**Felis catus PSMA5, Proteasome subunit alpha type**

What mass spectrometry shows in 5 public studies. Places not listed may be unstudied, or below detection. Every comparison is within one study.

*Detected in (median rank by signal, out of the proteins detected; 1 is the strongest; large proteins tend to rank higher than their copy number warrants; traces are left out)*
  brain; #390 of 1300 (1 study)
  oocytes; #730 of 3200 (1 study)
  skeletal muscle; #640 of 2100 (1 study)
  renal cortex; #890 of 2600 (1 study)
  renal medulla; #1100 of 2400 (1 study)
  blood serum; #980 of 1600 (1 study)
  connective tissue; #1100 of 1800 (1 study)